## Human blood plasma depleted of abundant proteins from children and adults with humidifier disinfectant lung injury and healthy controls (rows 1–153 of 307)

Plasma was collected from children and adult women exposed to polyhexamethylene guanidine humidifier disinfectants, with lung injury graded 1 (most severe) to 4, and from unexposed healthy controls. Before analysis, each sample was passed over an immunoaffinity column that removes fourteen of the most abundant plasma proteins, such as albumin, immunoglobulins and transferrin, so that less abundant proteins can be measured. This page combines all groups to show what depleted plasma generally contains.

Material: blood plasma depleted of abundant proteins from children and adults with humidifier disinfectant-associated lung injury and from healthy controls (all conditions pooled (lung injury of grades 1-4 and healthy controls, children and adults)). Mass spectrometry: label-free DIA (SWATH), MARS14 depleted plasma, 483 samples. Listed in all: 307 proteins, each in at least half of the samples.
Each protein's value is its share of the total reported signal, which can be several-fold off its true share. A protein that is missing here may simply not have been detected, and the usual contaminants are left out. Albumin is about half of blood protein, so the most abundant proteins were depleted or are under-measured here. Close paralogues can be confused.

- Hemopexin (HPX) [P02790] — 3.6%
- Alpha-2-macroglobulin (A2M) [P01023] — 3.1%
- Complement C3 (C3) [P01024] — 2.8%
- Ceruloplasmin (CP) [P00450] — 2.7%
- Alpha-2-HS-glycoprotein (AHSG) [P02765] — 2.5%
- Vitamin D-binding protein (GC) [P02774] — 2.4%
- Alpha-1-antichymotrypsin (SERPINA3) [P01011] — 2.4%
- Beta-2-glycoprotein 1 (APOH) [P02749] — 2.4%
- Kininogen-1 (KNG1) [P01042] — 2.1%
- Complement C4-A (C4A/C4B) [P0C0L4] — 2.1%
- Alpha-1B-glycoprotein (A1BG) [P04217] — 2%
- Apolipoprotein A-I (APOA1) [P02647] — 1.9%
- Protein AMBP (AMBP) [P02760] — 1.9%
- Inter-alpha-trypsin inhibitor heavy chain H4 (ITIH4) [Q14624] — 1.8%
- Complement factor B (CFB) [P00751] — 1.8%
- Complement factor H (CFH) [P08603] — 1.8%
- Antithrombin-III (SERPINC1) [P01008] — 1.8%
- Vitronectin (VTN) [P04004] — 1.8%
- Inter-alpha-trypsin inhibitor heavy chain H2 (ITIH2) [P19823] — 1.8%
- Prothrombin (F2) [P00734] — 1.7%
- Plasminogen (PLG) [P00747] — 1.6%
- Histidine-rich glycoprotein (HRG) [P04196] — 1.6%
- Apolipoprotein A-II (APOA2) [P02652] — 1.5%
- Inter-alpha-trypsin inhibitor heavy chain H1 (ITIH1) [P19827] — 1.5%
- Clusterin (CLU) [P10909] — 1.5%
- Heparin cofactor 2 (SERPIND1) [P05546] — 1.4%
- Afamin (AFM) [P43652] — 1.3%
- Complement C1q subcomponent subunit C (C1QC) [P02747] — 1.2%
- Fibrinogen alpha chain (FGA) [P02671] — 1.2%
- Plasma protease C1 inhibitor (SERPING1) [P05155] — 1.2%
- Fibronectin (FN1) [P02751] — 1.2%
- C4b-binding protein alpha chain (C4BPA) [P04003] — 1.1%
- Apolipoprotein A-IV (APOA4) [P06727] — 1.1%
- Fibrinogen beta chain (FGB) [P02675] — 0.91%
- Alpha-2-antiplasmin (SERPINF2) [P08697] — 0.91%
- Gelsolin (GSN) [P06396] — 0.9%
- Complement component C9 (C9) [P02748] — 0.87%
- Complement C4-B (C4B) [P0C0L5] — 0.86%
- Zinc-alpha-2-glycoprotein (AZGP1) [P25311] — 0.83%
- Leucine-rich alpha-2-glycoprotein (LRG1) [P02750] — 0.83%
- Apolipoprotein B-100 (APOB) [P04114] — 0.79%
- Immunoglobulin heavy constant mu (IGHM) [P01871] — 0.78%
- Hemoglobin subunit beta (HBB) [P68871] — 0.78%
- Serum amyloid P-component (APCS) [P02743] — 0.76%
- Complement C1s subcomponent (C1S) [P09871] — 0.75%
- Lumican (LUM) [P51884] — 0.74%
- Complement factor I (CFI) [P05156] — 0.72%
- Angiotensinogen (AGT) [P01019] — 0.72%
- Haptoglobin (HP/HPR) [P00738] — 0.69%
- Serum paraoxonase/arylesterase 1 (PON1) [P27169] — 0.63%
- Coagulation factor XII (F12) [P00748] — 0.62%
- Complement C1q subcomponent subunit B (C1QB) [P02746] — 0.61%
- Hemoglobin subunit alpha (HBA1) [P69905] — 0.6%
- Complement C1q subcomponent subunit A (C1QA) [P02745] — 0.57%
- N-acetylmuramoyl-L-alanine amidase (PGLYRP2) [Q96PD5] — 0.56%
- Corticosteroid-binding globulin (SERPINA6) [P08185] — 0.55%
- Complement component C7 (C7) [P10643] — 0.54%
- Complement C5 (C5) [P01031] — 0.53%
- Fibrinogen gamma chain (FGG) [P02679] — 0.53%
- Apolipoprotein E (APOE) [P02649] — 0.5%
- Immunoglobulin kappa constant (IGKC) [P01834] — 0.48%
- Complement component C8 alpha chain (C8A) [P07357] — 0.48%
- Retinol-binding protein 4 (RBP4) [P02753] — 0.48%
- Carboxypeptidase N subunit 2 (CPN2) [P22792] — 0.48%
- Immunoglobulin heavy constant alpha 1 (IGHA1) [P01876] — 0.47%
- Immunoglobulin heavy constant gamma 3 (IGHG3) [P01860] — 0.47%
- Immunoglobulin lambda constant 2 (IGLC2/IGLC3) [P0DOY2] — 0.44%
- Plasma kallikrein (KLKB1) [P03952] — 0.42%
- Tetranectin (CLEC3B) [P05452] — 0.41%
- Pigment epithelium-derived factor (SERPINF1) [P36955] — 0.41%
- Thyroxine-binding globulin (SERPINA7) [P05543] — 0.4%
- Insulin-like growth factor-binding protein complex acid labile subunit (IGFALS) [P35858] — 0.4%
- Complement component C6 (C6) [P13671] — 0.39%
- Immunoglobulin lambda constant 7 (IGLC7/IGLL5) [A0M8Q6] — 0.38%
- Vitamin K-dependent protein S (PROS1) [P07225] — 0.37%
- Complement C2 (C2) [P06681] — 0.37%
- Serum paraoxonase/lactonase 3 (PON3) [Q15166] — 0.36%
- Kallistatin (SERPINA4) [P29622] — 0.36%
- Coagulation factor X (F10) [P00742] — 0.32%
- Complement component C8 gamma chain (C8G) [P07360] — 0.32%
- Complement component C8 beta chain (C8B) [P07358] — 0.31%
- Complement C1r subcomponent (C1R) [P00736] — 0.3%
- Inter-alpha-trypsin inhibitor heavy chain H3 (ITIH3) [Q06033] — 0.3%
- Apolipoprotein C-III (APOC3) [P02656] — 0.29%
- Factor VII-activating protease (HABP2) [Q14520] — 0.28%
- Carboxypeptidase N catalytic chain (CPN1) [P15169] — 0.25%
- Extracellular matrix protein 1 (ECM1) [Q16610] — 0.23%
- Pregnancy zone protein (PZP) [P20742] — 0.22%
- Biotinidase (BTD) [P43251] — 0.2%
- Immunoglobulin lambda-like polypeptide 5 (IGLL5) [B9A064] — 0.19%
- C4b-binding protein beta chain (C4BPB) [P20851] — 0.19%
- Glutathione peroxidase 3 (GPX3) [P22352] — 0.19%
- Sex hormone-binding globulin (SHBG) [P04278] — 0.19%
- Fibulin-1 (FBLN1) [P23142] — 0.18%
- Cholinesterase (BCHE) [P06276] — 0.18%
- Serum amyloid A-4 protein (SAA4) [P35542] — 0.17%
- Carbonic anhydrase 1 (CA1) [P00915] — 0.17%
- Lipopolysaccharide-binding protein (LBP) [P18428] — 0.15%
- Ficolin-3 (FCN3) [O75636] — 0.15%
- Complement factor H-related protein 2 (CFHR2/CFHR1) [P36980] — 0.14%
- Coagulation factor XIII B chain (F13B) [P05160] — 0.14%
- Transthyretin (TTR) [P02766] — 0.14%
- Insulin-like growth factor-binding protein 3 (IGFBP3) [P17936] — 0.14%
- Attractin (ATRN) [O75882] — 0.13%
- Properdin (CFP) [P27918] — 0.13%
- Carboxypeptidase B2 (CPB2) [Q96IY4] — 0.13%
- Immunoglobulin J chain (JCHAIN) [P01591] — 0.13%
- Fetuin-B (FETUB) [Q9UGM5] — 0.13%
- Immunoglobulin heavy constant delta (IGHD) [P01880] — 0.12%
- Complement factor H-related protein 1 (CFHR1) [Q03591] — 0.12%
- Selenoprotein P (SELENOP) [P49908] — 0.12%
- Coagulation factor IX (F9) [P00740] — 0.12%
- CD5 antigen-like (CD5L) [O43866] — 0.11%
- Phosphatidylinositol-glycan-specific phospholipase D (GPLD1) [P80108] — 0.11%
- Apolipoprotein C-II (APOC2) [P02655] — 0.11%
- L-selectin (SELL) [P14151] — 0.11%
- Apolipoprotein D (APOD) [P05090] — 0.11%
- Alpha-1-antitrypsin (SERPINA1) [P01009] — 0.1%
- Hepatocyte growth factor-like protein (MST1) [P26927] — 0.093%
- Actin, cytoplasmic 1 (ACTB/ACTG1) [P60709] — 0.091%
- Vitamin K-dependent protein C (PROC) [P04070] — 0.09%
- Peroxiredoxin-2 (PRDX2) [P32119] — 0.09%
- Complement C1r subcomponent-like protein (C1RL) [Q9NZP8] — 0.085%
- Platelet glycoprotein Ib alpha chain (GP1BA) [P07359] — 0.083%
- Monocyte differentiation antigen CD14 (CD14) [P08571] — 0.077%
- Phosphatidylcholine-sterol acyltransferase (LCAT) [P04180] — 0.076%
- Coagulation factor XI (F11) [P03951] — 0.073%
- Apolipoprotein C-I (APOC1) [P02654] — 0.07%
- Protein S100-A8 (S100A8) [P05109] — 0.067%
- Mannan-binding lectin serine protease 1 (MASP1) [P48740] — 0.066%
- POTE ankyrin domain family member F (POTEF/POTEJ) [A5A3E0] — 0.066%
- Thrombospondin-4 (THBS4/COMP) [P35443] — 0.064%
- Immunoglobulin kappa variable 3-20 (IGKV3-20) [P01619] — 0.063%
- Hepatocyte growth factor activator serine protease (HGFAC) [Q04756] — 0.062%
- CD44 antigen (CD44) [P16070] — 0.059%
- Cadherin-5 (CDH5) [P33151] — 0.059%
- Beta-actin-like protein 2 (ACTBL2) [Q562R1] — 0.058%
- Protein Z-dependent protease inhibitor (SERPINA10) [Q9UK55] — 0.058%
- Platelet basic protein (PPBP) [P02775] — 0.054%
- Coagulation factor V (F5) [P12259] — 0.054%
- Immunoglobulin kappa variable 3-11 (IGKV3-11) [P04433] — 0.054%
- Vitamin K-dependent protein Z (PROZ) [P22891] — 0.052%
- Insulin-like growth factor 2 (IGF2) [P01344] — 0.05%
- Vasorin (VASN) [Q6EMK4] — 0.05%
- Albumin (ALB) [P02768] — 0.049%
- Apolipoprotein L1 (APOL1) [O14791] — 0.049%
- Sulfhydryl oxidase 1 (QSOX1) [O00391] — 0.044%
- Proteoglycan 4 (PRG4) [Q92954] — 0.042%
- Tenascin-X (TNXB) [P22105] — 0.042%
- Adiponectin (ADIPOQ) [Q15848] — 0.041%
- Coagulation factor XIII A chain (F13A1) [P00488] — 0.041%
- Hemoglobin subunit delta (HBD) [P02042] — 0.041%
- Mannose-binding protein C (MBL2) [P11226] — 0.041%

The most abundant proteins are liver-secreted plasma proteins: hemopexin, complement components, serine protease inhibitors, kininogen and inter-alpha-trypsin inhibitor heavy chains. Several proteins targeted by the depletion column, including alpha-2-macroglobulin, complement C3, apolipoprotein A-I, fibrinogen and haptoglobin, still rank high because removal is incomplete. Their measured levels therefore reflect what was left after depletion, not their native concentrations in blood. Values are each protein's share of the total measured signal, not absolute amounts.